**Mus musculus B-cell lymphoma 6 protein homolog (Bcl6) [P41183]**

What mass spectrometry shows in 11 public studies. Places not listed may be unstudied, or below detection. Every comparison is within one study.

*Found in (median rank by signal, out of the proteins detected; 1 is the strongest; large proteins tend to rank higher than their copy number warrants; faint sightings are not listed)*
- liver; no. 4700 of 9200 (2 studies, 2600 to 6900)
- bone marrow-derived macrophages; no. 4700 of 7800 (1 study)
- bone marrow inflammatory monocytes; no. 4700 of 6700 (1 study)
- kidney; no. 7100 of 11000 (1 study)

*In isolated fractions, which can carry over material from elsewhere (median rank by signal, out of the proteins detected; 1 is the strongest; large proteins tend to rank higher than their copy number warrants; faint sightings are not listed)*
- bone marrow, membranes; no. 440 of 8900 (1 study)

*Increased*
- mouse Hepa1-6 hepatoma cells; 6-AN/Cys@ZIF-8 (24 h) vs untreated: 2.2-fold (n=4)
- mouse embryonic fibroblast (MEF) cells; osmotic stress (sucrose 450 mosm/L, 24 h) vs control medium, both mock transfected: quantified only in mock osmotic (n=5)

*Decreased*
- primary B cells from mouse lymph nodes; activated vs naive: 4.4-fold (n=3)
- B cells purified from lymph nodes of adult C57BL/6 mice; anti-IgM (40 h) vs naive: quantified only in naive (n=3)
- B cells purified from lymph nodes of adult C57BL/6 mice; anti-IgM + anti-CD40 (40 h) vs naive: quantified only in naive (n=3)
- B cells purified from lymph nodes of adult C57BL/6 mice; anti-IgM + anti-CD40 + IL-4 (40 h) vs naive: 2-fold (n=3)
- MutuDC dendritic cell line from mouse; CpG vs mock: 1.7-fold (n=3)

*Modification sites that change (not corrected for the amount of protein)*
- S331 phosphorylation (P41183): quiescent primary lung fibroblasts from mice, grown to confluence in culture; 450 mOsm/l medium vs 350 mOsm/l control, both at 37 °C: 1.5-fold higher (n=2)
- S334 phosphorylation (P41183): quiescent primary lung fibroblasts from mice, grown to confluence in culture; 450 mOsm/l medium vs 350 mOsm/l control, both at 37 °C: 1.7-fold higher (n=2)
- S405 phosphorylation (P41183): quiescent primary lung fibroblasts from mice, grown to confluence in culture; 450 mOsm/l medium vs 350 mOsm/l control, both at 37 °C: 2-fold higher (n=2)
- S405 phosphorylation (P41183): quiescent primary lung fibroblasts from mice, grown to confluence in culture; 32 °C vs 37 °C, both in 350 mOsm/l medium: 1.4-fold higher (n=2)
- S458 phosphorylation (P41183): Erk1-knockout, Erk2-null mouse embryonic stem cells expressing analogue-sensitive Erk2 Q103A and inducible cRAF-ErT2; 4OHT induction of cRAF-ErT2 (2 h) vs non-induced, both with DMSO: 1.9-fold lower (n=3)
- S458 phosphorylation (P41183): Erk1-knockout, Erk2-null mouse embryonic stem cells expressing analogue-sensitive Erk2 Q103A and inducible cRAF-ErT2; 1-NM-PP1 vs DMSO pretreatment, both with 4OHT induction: 1.7-fold higher (n=3)
- S458 phosphorylation (P41183): quiescent primary lung fibroblasts from mice, grown to confluence in culture; 450 mOsm/l medium vs 350 mOsm/l control, both at 37 °C: 2.5-fold higher (n=2)